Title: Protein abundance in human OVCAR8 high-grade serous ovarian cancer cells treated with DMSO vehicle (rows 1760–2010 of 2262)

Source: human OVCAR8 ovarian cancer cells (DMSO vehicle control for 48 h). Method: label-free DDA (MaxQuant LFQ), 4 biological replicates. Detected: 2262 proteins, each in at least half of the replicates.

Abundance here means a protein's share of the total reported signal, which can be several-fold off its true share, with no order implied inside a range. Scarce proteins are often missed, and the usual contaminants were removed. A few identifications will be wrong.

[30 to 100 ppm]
ACAA1; ACAA2; ACACA; ADAM10; ADAR; ADRM1; AHCTF1; AJUBA; AMPD2; ANKLE2; ANPEP; APPL1; ARFGAP3; ARFGEF1; ARFIP1; ARHGEF1; ARHGEF2; ARRB1; ASPSCR1; ASRGL1; ATG7; ATL2; ATOX1; ATP6V1B2/ATP6V1B1.
AXL; BMS1; BUD31; CAB39; CAMK2D; CBFB; CBL; CCDC6; CD2AP; CDK6; CERT1; CISD2; CLEC3B; CLIP1; COIL; COX20; COX6C; CTTNBP2NL; CUL5; DBI; DBT; DDX20; DDX23; DLG1.
DNAJC13; DNTTIP2; DPM1; DPP9; EGLN1; EHD4; ELMO2; EMC3; EMD; ERC1; ERLIN1; ESYT2; EVC2; EXOSC9; FAHD2A/FAHD2B; FAM114A1; FBXO7; FDFT1; FIS1; FKBP15; FKBP2; FLOT2; FTSJ3; GAPVD1.
GATAD2A; GEMIN4; GET4; GFM1; GIGYF2; GMPPA; GOLGB1; GSDME; HBS1L; HEATR1; HEATR3; HERC4; HTATSF1; IDE; IDH1; IDH3A; INPPL1; ISOC2; KIF11; KIFC1; KLC2; KPNA1; LANCL2; LARP4.
LARS2; LEMD2; LIG1; LMCD1; LPP; LUZP1; MAK16; MAP7D1; MBNL2; MCMBP; MESD; MIA3; MICU2; MOGS; MRPL38; MRPL49; MRPL9; MRPS23; MRPS34; NCSTN; NDUFA11; NDUFA5; NDUFAF3; NDUFS6.
NDUFV1; NDUFV2; NFS1; NUBP1; NUBP2; NUCB2; NUP160; NUP214; NUP98; NXF1; OGFR; OSBPL11; PANK4; PAPOLA; PAX8; PBDC1; PBK; PCYOX1; PDCD11; PHIP; PITRM1; PLCB3; PLOD1; PNO1.
PNPLA6; POLD1; POLD2; POLR2A; POR; PPFIA1; PPIH; PPIL3; PPP1R7; PPT2; PRKAA1; PRKCD; PRKCI; PRNP; PRORP; PRPF3; PRPF38A; PSMG2; PTPN12; PTPN23; PURB; PVR; QKI; QSOX1.
RAB13; RAB23; RABGGTA; RAD50; RAP1GDS1; RAPH1; RBM10; RBM26; RBMS2; RING1/RNF2; RNF5; ROCK2; RPP30; RPP40; RRP12; RRP1B; RRS1; SAR1B; SCARB2; SCPEP1; SCYL2; SERPINE1; SH3GL1; SH3PXD2B.
SLC16A3; SLC25A1; SLC25A13; SLC30A7; SMCHD1; SON; SPART; SPATS2L; SPTLC2; SRC; SRRM1; STAG3; STK10; STX4; STXBP3; SUN1; SYMPK; TACC1; TATDN1; TBC1D15; TBCE; TCF25; TERF2; THOC2.
THOC6; TMX2; TNPO3; TNS3; TOE1; TOR1AIP1; TRNT1; TTC9C; TUBA4A; UBAP2; UBR5; UBTF; UFC1; UNG; UTRN; VCPIP1; VKORC1; VMP1; VPS28; WAPL; WASHC2A/WASHC2C; WASHC4; WDR43; WDR44.
WDR6; WDR75; WRNIP1; WTAP; WWC1; XPO7; YARS2; ZC3H15; ZC3H18; ZC3HC1; ZW10.